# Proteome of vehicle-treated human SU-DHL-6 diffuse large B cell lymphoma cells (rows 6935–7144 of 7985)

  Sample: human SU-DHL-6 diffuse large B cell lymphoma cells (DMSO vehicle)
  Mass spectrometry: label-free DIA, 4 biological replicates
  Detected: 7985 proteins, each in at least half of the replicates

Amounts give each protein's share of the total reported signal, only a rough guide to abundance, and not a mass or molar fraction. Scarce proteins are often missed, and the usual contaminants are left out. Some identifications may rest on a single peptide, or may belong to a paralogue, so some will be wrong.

  TMCO6 (Transmembrane and coiled-coil domain-containing protein 6) [Q96DC7] — 1.6 ppm
  RFXANK (DNA-binding protein RFXANK) [O14593] — 1.6 ppm
  NYNRIN (Protein NYNRIN) [Q9P2P1] — 1.6 ppm
  RDH10 (Retinol dehydrogenase 10) [Q8IZV5] — 1.6 ppm
  FAM118A (Protein FAM118A) [Q9NWS6] — 1.6 ppm, seen in 3 of 4
  DENND11 (DENN domain-containing protein 11) [A4D1U4] — 1.6 ppm, seen in 3 of 4
  ANKRD50 (Ankyrin repeat domain-containing protein 50) [Q9ULJ7] — 1.6 ppm
  MBTD1 (MBT domain-containing protein 1) [Q05BQ5] — 1.6 ppm
  MFSD10 (Major facilitator superfamily domain-containing protein 10) [Q14728] — 1.6 ppm
  DCAF5 (DDB1- and CUL4-associated factor 5) [Q96JK2] — 1.6 ppm
  COMMD5 (COMM domain-containing protein 5) [Q9GZQ3] — 1.6 ppm
  CBLB (E3 ubiquitin-protein ligase CBL-B) [Q13191] — 1.6 ppm
  CHN1 (N-chimaerin) [P15882] — 1.6 ppm
  HLA-DOA (HLA class II histocompatibility antigen, DO alpha chain) [P06340] — 1.6 ppm
  PBX2 (Pre-B-cell leukemia transcription factor 2) [P40425] — 1.6 ppm
  ABL2 (Tyrosine-protein kinase ABL2) [P42684] — 1.6 ppm
  ABHD15 (Protein ABHD15) [Q6UXT9] — 1.6 ppm
  RESF1 (Retroelement silencing factor 1) [Q9HCM1] — 1.6 ppm
  CENPN (Centromere protein N) [Q96H22] — 1.6 ppm
  COPRS (Coordinator of PRMT5 and differentiation stimulator) [Q9NQ92] — 1.6 ppm
  COX19 (Cytochrome c oxidase assembly protein COX19) [Q49B96] — 1.6 ppm
  RHBDF2 (Inactive rhomboid protein 2) [Q6PJF5] — 1.6 ppm, seen in 3 of 4
  TRPV2 (Transient receptor potential cation channel subfamily V member 2) [Q9Y5S1] — 1.6 ppm, seen in 2 of 4
  RAD51C (DNA repair protein RAD51 homolog 3) [O43502] — 1.6 ppm
  ADCY7 (Adenylate cyclase type 7) [P51828] — 1.6 ppm, seen in 3 of 4
  ZNF414 (Zinc finger protein 414) [Q96IQ9] — 1.6 ppm
  RNF10 (E3 ubiquitin-protein ligase RNF10) [Q8N5U6] — 1.6 ppm
  PNISR (Arginine/serine-rich protein PNISR) [Q8TF01] — 1.6 ppm
  FAM161A (Protein FAM161A) [Q3B820] — 1.6 ppm
  ZUP1 (Zinc finger-containing ubiquitin peptidase 1) [Q96AP4] — 1.6 ppm
  CHST10 (Carbohydrate sulfotransferase 10) [O43529] — 1.6 ppm
  NABP1 (SOSS complex subunit B2) [Q96AH0] — 1.6 ppm
  ITSN1 (Intersectin-1) [Q15811] — 1.6 ppm
  N4BP2 (NEDD4-binding protein 2) [Q86UW6] — 1.6 ppm
  TPGS2 (Tubulin polyglutamylase complex subunit 2) [Q68CL5] — 1.6 ppm
  MAPKBP1 (Mitogen-activated protein kinase-binding protein 1) [O60336] — 1.6 ppm
  COL6A1 (Collagen alpha-1(VI) chain) [P12109] — 1.6 ppm
  ZBTB17 (Zinc finger and BTB domain-containing protein 17) [Q13105] — 1.6 ppm
  IER3IP1 (Immediate early response 3-interacting protein 1) [Q9Y5U9] — 1.6 ppm, seen in 3 of 4
  TLE1 (Transducin-like enhancer protein 1) [Q04724] — 1.5 ppm
  ZBTB10 (Zinc finger and BTB domain-containing protein 10) [Q96DT7] — 1.5 ppm
  PDGFRB (Platelet-derived growth factor receptor beta) [P09619] — 1.5 ppm
  C1orf43 (Protein C1orf43) [Q9BWL3] — 1.5 ppm
  PIGO (GPI ethanolamine phosphate transferase 3, catalytic subunit) [Q8TEQ8] — 1.5 ppm
  TMEM131 (Transmembrane protein 131) [Q92545] — 1.5 ppm
  ACTR3B (Actin-related protein 3B) [Q9P1U1] — 1.5 ppm
  SLC25A26 (Mitochondrial S-adenosylmethionine carrier protein) [Q70HW3] — 1.5 ppm
  ARHGEF12 (Rho guanine nucleotide exchange factor 12) [Q9NZN5] — 1.5 ppm
  ARHGAP26 (Rho GTPase-activating protein 26) [Q9UNA1] — 1.5 ppm
  PRXL2C (Peroxiredoxin-like 2C) [Q7RTV5] — 1.5 ppm
  SNX14 (Sorting nexin-14) [Q9Y5W7] — 1.5 ppm
  SLC35B3 (Adenosine 3'-phospho 5'-phosphosulfate transporter 2) [Q9H1N7] — 1.5 ppm, seen in 3 of 4
  NGRN (Neugrin) [Q9NPE2] — 1.5 ppm
  SLX4IP (Protein SLX4IP) [Q5VYV7] — 1.5 ppm
  NEK4 (Serine/threonine-protein kinase Nek4) [P51957] — 1.5 ppm
  ZNF317 (Zinc finger protein 317) [Q96PQ6] — 1.5 ppm
  LRRC41 (Leucine-rich repeat-containing protein 41) [Q15345] — 1.5 ppm
  SCYL3 (Protein-associating with the carboxyl-terminal domain of ezrin) [Q8IZE3] — 1.5 ppm
  SNX13 (Sorting nexin-13) [Q9Y5W8] — 1.5 ppm, seen in 3 of 4
  DOP1A (Protein DOP1A) [Q5JWR5] — 1.5 ppm
  CENPW (Centromere protein W) [Q5EE01] — 1.5 ppm
  CD99 (CD99 antigen) [P14209] — 1.5 ppm
  G6PC3 (Glucose-6-phosphatase 3) [Q9BUM1] — 1.5 ppm
  ABHD4 ((Lyso)-N-acylphosphatidylethanolamine lipase) [Q8TB40] — 1.5 ppm
  ZNF888 (Zinc finger protein 888) [P0CJ79] — 1.5 ppm
  SLC25A23 (Mitochondrial adenyl nucleotide antiporter SLC25A23) [Q9BV35] — 1.5 ppm
  AP3S2 (AP-3 complex subunit sigma-2) [P59780] — 1.5 ppm
  ATXN7L3B (Ataxin-7-like protein 3B) [Q96GX2] — 1.5 ppm
  SCRN3 (Secernin-3) [Q0VDG4] — 1.5 ppm
  MTFR1 (Mitochondrial fission regulator 1) [Q15390] — 1.5 ppm
  GAB3 (GRB2-associated-binding protein 3) [Q8WWW8] — 1.5 ppm
  MYL4 (Myosin light chain 4) [P12829] — 1.5 ppm, seen in 3 of 4
  GBA2 (Non-lysosomal glucosylceramidase) [Q9HCG7] — 1.5 ppm
  KLHL18 (Kelch-like protein 18) [O94889] — 1.5 ppm
  GPATCH3 (G patch domain-containing protein 3) [Q96I76] — 1.5 ppm, seen in 3 of 4
  TBC1D14 (TBC1 domain family member 14) [Q9P2M4] — 1.5 ppm
  TAF1C (TATA box-binding protein-associated factor RNA polymerase I subunit C) [Q15572] — 1.5 ppm
  KCNN4 (Intermediate conductance calcium-activated potassium channel protein 4) [O15554] — 1.5 ppm
  RAB12 (Ras-related protein Rab-12) [Q6IQ22] — 1.5 ppm
  ZFAND5 (AN1-type zinc finger protein 5) [O76080] — 1.5 ppm
  CTDSP2 (Carboxy-terminal domain RNA polymerase II polypeptide A small phosphatase 2) [O14595] — 1.5 ppm
  NAGA (Alpha-N-acetylgalactosaminidase) [P17050] — 1.5 ppm
  TEC (Tyrosine-protein kinase Tec) [P42680] — 1.5 ppm
  SLC25A16 (Solute carrier family 25 member 16) [P16260] — 1.5 ppm
  ZFX/ZFY (Zinc finger X-chromosomal protein) [P17010] — 1.5 ppm
  SNX18 (Sorting nexin-18) [Q96RF0] — 1.5 ppm
  DNAJC14 (DnaJ homolog subfamily C member 14) [Q6Y2X3] — 1.5 ppm, seen in 3 of 4
  FBXW9 (F-box/WD repeat-containing protein 9) [Q5XUX1] — 1.5 ppm
  PKD2 (Polycystin-2) [Q13563] — 1.5 ppm, seen in 2 of 4
  PRICKLE3 (Prickle planar cell polarity protein 3) [O43900] — 1.5 ppm, seen in 2 of 4
  ATP13A2 (Polyamine-transporting ATPase 13A2) [Q9NQ11] — 1.5 ppm
  TMUB2 (Transmembrane and ubiquitin-like domain-containing protein 2) [Q71RG4] — 1.5 ppm
  RCHY1 (RING finger and CHY zinc finger domain-containing protein 1) [Q96PM5] — 1.5 ppm
  EFCAB14 (EF-hand calcium-binding domain-containing protein 14) [O75071] — 1.5 ppm
  SREBF1 (Sterol regulatory element-binding protein 1) [P36956] — 1.5 ppm, seen in 3 of 4
  ZBED3 (Zinc finger BED domain-containing protein 3) [Q96IU2] — 1.4 ppm
  ZNF587B (Zinc finger protein 587B) [E7ETH6] — 1.4 ppm, seen in 2 of 4
  CLMN (Calmin) [Q96JQ2] — 1.4 ppm
  TIMM9 (Mitochondrial import inner membrane translocase subunit Tim9) [Q9Y5J7] — 1.4 ppm, seen in 3 of 4
  UQCR11 (Cytochrome b-c1 complex subunit 10) [O14957] — 1.4 ppm
  RALGAPA1 (Ral GTPase-activating protein subunit alpha-1) [Q6GYQ0] — 1.4 ppm
  SLC27A1 (Long-chain fatty acid transport protein 1) [Q6PCB7] — 1.4 ppm
  TMEM62 (Transmembrane protein 62) [Q0P6H9] — 1.4 ppm, seen in 3 of 4
  AUTS2 (Autism susceptibility gene 2 protein) [Q8WXX7] — 1.4 ppm
  MPP2 (MAGUK p55 subfamily member 2) [Q14168] — 1.4 ppm
  GOLGA1 (Golgin subfamily A member 1) [Q92805] — 1.4 ppm
  AKAP5 (A-kinase anchor protein 5) [P24588] — 1.4 ppm
  DLGAP4 (Disks large-associated protein 4) [Q9Y2H0] — 1.4 ppm
  ACOX3 (Peroxisomal acyl-coenzyme A oxidase 3) [O15254] — 1.4 ppm
  SLC25A51 (Mitochondrial nicotinamide adenine dinucleotide transporter SLC25A51) [Q9H1U9] — 1.4 ppm
  AGFG2 (Arf-GAP domain and FG repeat-containing protein 2) [O95081] — 1.4 ppm
  DEF8 (Differentially expressed in FDCP 8 homolog) [Q6ZN54] — 1.4 ppm, seen in 3 of 4
  XYLT1 (Xylosyltransferase 1) [Q86Y38] — 1.4 ppm
  SHPRH (E3 ubiquitin-protein ligase SHPRH) [Q149N8] — 1.4 ppm
  MFNG (Beta-1,3-N-acetylglucosaminyltransferase manic fringe) [O00587] — 1.4 ppm
  RAG2 (V(D)J recombination-activating protein 2) [P55895] — 1.4 ppm
  CLN5 (Bis(monoacylglycero)phosphate synthase CLN5) [O75503] — 1.4 ppm
  TNFRSF13C (Tumor necrosis factor receptor superfamily member 13C) [Q96RJ3] — 1.4 ppm
  UBE3D (E3 ubiquitin-protein ligase E3D) [Q7Z6J8] — 1.4 ppm
  TEP1 (Telomerase protein component 1) [Q99973] — 1.4 ppm
  METTL25 (Probable methyltransferase-like protein 25) [Q8N6Q8] — 1.4 ppm
  ZNF689 (Zinc finger protein 689) [Q96CS4] — 1.4 ppm
  SNAPC5 (snRNA-activating protein complex subunit 5) [O75971] — 1.4 ppm, seen in 3 of 4
  SLC26A2 (Sulfate transporter) [P50443] — 1.4 ppm
  CHSY1 (Chondroitin sulfate synthase 1) [Q86X52] — 1.4 ppm
  RBMS1 (RNA-binding motif, single-stranded-interacting protein 1) [P29558] — 1.4 ppm
  NDUFAF6 (NADH dehydrogenase (ubiquinone) complex I, assembly factor 6) [Q330K2] — 1.4 ppm
  SAYSD1 (SAYSvFN domain-containing protein 1) [Q9NPB0] — 1.4 ppm, seen in 3 of 4
  TRIM14 (Tripartite motif-containing protein 14) [Q14142] — 1.4 ppm
  ADGRA3 (Adhesion G protein-coupled receptor A3) [Q8IWK6] — 1.4 ppm
  GFI1 (Zinc finger protein Gfi-1) [Q99684] — 1.4 ppm, seen in 3 of 4
  SLC30A4 (Probable proton-coupled zinc antiporter SLC30A4) [O14863] — 1.4 ppm, seen in 2 of 4
  CENPT (Centromere protein T) [Q96BT3] — 1.4 ppm
  BRAF (Serine/threonine-protein kinase B-raf) [P15056] — 1.4 ppm
  TMTC4 (Protein O-mannosyl-transferase TMTC4) [Q5T4D3] — 1.4 ppm
  DUSP1 (Dual specificity protein phosphatase 1) [P28562] — 1.4 ppm
  COMMD10 (COMM domain-containing protein 10) [Q9Y6G5] — 1.4 ppm
  KCNJ18/KCNJ12 (Inward rectifier potassium channel 18) [B7U540] — 1.4 ppm, seen in 3 of 4
  TRPC4AP (Short transient receptor potential channel 4-associated protein) [Q8TEL6] — 1.4 ppm
  RTTN (Rotatin) [Q86VV8] — 1.4 ppm
  TIMM8A (Mitochondrial import inner membrane translocase subunit Tim8 A) [O60220] — 1.3 ppm
  BTBD2 (BTB/POZ domain-containing protein 2) [Q9BX70] — 1.3 ppm
  ZNF410 (Zinc finger protein 410) [Q86VK4] — 1.3 ppm
  PIGN (GPI ethanolamine phosphate transferase 1) [O95427] — 1.3 ppm
  FGGY (FGGY carbohydrate kinase domain-containing protein) [Q96C11] — 1.3 ppm
  YIPF6 (Protein YIPF6) [Q96EC8] — 1.3 ppm
  PITPNM2 (Membrane-associated phosphatidylinositol transfer protein 2) [Q9BZ72] — 1.3 ppm
  SH2D2A (SH2 domain-containing protein 2A) [Q9NP31] — 1.3 ppm
  DUSP7 (Dual specificity protein phosphatase 7) [Q16829] — 1.3 ppm, seen in 3 of 4
  PKNOX1 (Homeobox protein PKNOX1) [P55347] — 1.3 ppm
  DXO (Decapping and exoribonuclease protein) [O77932] — 1.3 ppm
  PEDS1 (Plasmanylethanolamine desaturase 1) [A5PLL7] — 1.3 ppm
  PLXNA1 (Plexin-A1) [Q9UIW2] — 1.3 ppm, seen in 3 of 4
  INTS6L (Integrator complex subunit 6-like) [Q5JSJ4] — 1.3 ppm
  FEM1A (Protein fem-1 homolog A) [Q9BSK4] — 1.3 ppm
  XRCC3 (DNA repair protein XRCC3) [O43542] — 1.3 ppm
  CDH10 (Cadherin-10) [Q9Y6N8] — 1.3 ppm
  FAM193B (Protein FAM193B) [Q96PV7] — 1.3 ppm
  ASXL1 (Polycomb group protein ASXL1) [Q8IXJ9] — 1.3 ppm
  PEX2 (Peroxisome biogenesis factor 2) [P28328] — 1.3 ppm
  CXXC5 (CXXC-type zinc finger protein 5) [Q7LFL8] — 1.3 ppm
  POM121C (Nuclear envelope pore membrane protein POM 121C) [A8CG34] — 1.3 ppm, seen in 3 of 4
  KHK (Ketohexokinase) [P50053] — 1.3 ppm, seen in 3 of 4
  USP42 (Ubiquitin carboxyl-terminal hydrolase 42) [Q9H9J4] — 1.3 ppm
  PDP2 ([Pyruvate dehydrogenase [acetyl-transferring]]-phosphatase 2, mitochondrial) [Q9P2J9] — 1.3 ppm
  YJU2B (Probable splicing factor YJU2B) [P13994] — 1.3 ppm
  DOCK4 (Dedicator of cytokinesis protein 4) [Q8N1I0] — 1.3 ppm
  ILRUN (Protein ILRUN) [Q9H6K1] — 1.3 ppm
  TUBB1 (Tubulin beta-1 chain) [Q9H4B7] — 1.3 ppm
  DUSP22 (Dual specificity protein phosphatase 22) [Q9NRW4] — 1.3 ppm
  NUDT18 (8-oxo-dGDP phosphatase NUDT18) [Q6ZVK8] — 1.3 ppm
  ALG3 (Dol-P-Man:Man(5)GlcNAc(2)-PP-Dol alpha-1,3-mannosyltransferase) [Q92685] — 1.3 ppm
  MAN2C1 (Alpha-mannosidase 2C1) [Q9NTJ4] — 1.3 ppm
  IMPA2 (Inositol monophosphatase 2) [O14732] — 1.3 ppm
  ALKBH2 (DNA oxidative demethylase ALKBH2) [Q6NS38] — 1.3 ppm, seen in 3 of 4
  TPCN1 (Two pore channel protein 1) [Q9ULQ1] — 1.3 ppm, seen in 3 of 4
  CDC26 (Anaphase-promoting complex subunit CDC26) [Q8NHZ8] — 1.3 ppm, seen in 2 of 4
  TNK2 (Activated CDC42 kinase 1) [Q07912] — 1.3 ppm
  BHMT (Betaine--homocysteine S-methyltransferase 1) [Q93088] — 1.3 ppm
  SH2D3C (SH2 domain-containing protein 3C) [Q8N5H7] — 1.3 ppm
  RBL1 (Retinoblastoma-like protein 1) [P28749] — 1.3 ppm
  PPDPF (Pancreatic progenitor cell differentiation and proliferation factor) [Q9H3Y8] — 1.3 ppm
  CCNE2 (G1/S-specific cyclin-E2) [O96020] — 1.3 ppm
  SDHAF1 (Succinate dehydrogenase assembly factor 1, mitochondrial) [A6NFY7] — 1.3 ppm
  F10 (Coagulation factor X) [P00742] — 1.3 ppm
  FHIP1B (FHF complex subunit HOOK-interacting protein 1B) [Q8N612] — 1.3 ppm, seen in 2 of 4
  TSEN15 (tRNA-splicing endonuclease subunit Sen15) [Q8WW01] — 1.3 ppm
  DBF4 (Protein DBF4 homolog A) [Q9UBU7] — 1.3 ppm
  ESRRA (Steroid hormone receptor ERR1) [P11474] — 1.3 ppm
  LRP11 (Low-density lipoprotein receptor-related protein 11) [Q86VZ4] — 1.3 ppm
  ZNF407 (Zinc finger protein 407) [Q9C0G0] — 1.3 ppm
  COX7C (Cytochrome c oxidase subunit 7C, mitochondrial) [P15954] — 1.3 ppm, seen in 2 of 4
  ALAS1 (5-aminolevulinate synthase, non-specific, mitochondrial) [P13196] — 1.2 ppm
  PWWP3A (PWWP domain-containing DNA repair factor 3A) [Q2TAK8] — 1.2 ppm
  CRYBB1 (Beta-crystallin B1) [P53674] — 1.2 ppm, seen in 2 of 4
  WDR54 (WD repeat-containing protein 54) [Q9H977] — 1.2 ppm
  ZFYVE21 (Zinc finger FYVE domain-containing protein 21) [Q9BQ24] — 1.2 ppm
  POC1B (POC1 centriolar protein homolog B) [Q8TC44] — 1.2 ppm, seen in 3 of 4
  MMADHC (Cobalamin trafficking protein CblD) [Q9H3L0] — 1.2 ppm
  DHX58 (ATP-dependent RNA helicase DHX58) [Q96C10] — 1.2 ppm, seen in 3 of 4
  BSCL2 (Seipin) [Q96G97] — 1.2 ppm, seen in 3 of 4
  ELL3 (RNA polymerase II elongation factor ELL3) [Q9HB65] — 1.2 ppm
  MDM1 (Nuclear protein MDM1) [Q8TC05] — 1.2 ppm
  TRIM59 (Tripartite motif-containing protein 59) [Q8IWR1] — 1.2 ppm
  PHF21A (PHD finger protein 21A) [Q96BD5] — 1.2 ppm
  SLC67A1 (Solute carrier family 67 member A1) [Q96BI1] — 1.2 ppm
  ZIK1 (Zinc finger protein interacting with ribonucleoprotein K) [Q3SY52] — 1.2 ppm
  WFS1 (Wolframin) [O76024] — 1.2 ppm
  CTSV (Cathepsin L2) [O60911] — 1.2 ppm
  SNRK (SNF-related serine/threonine-protein kinase) [Q9NRH2] — 1.2 ppm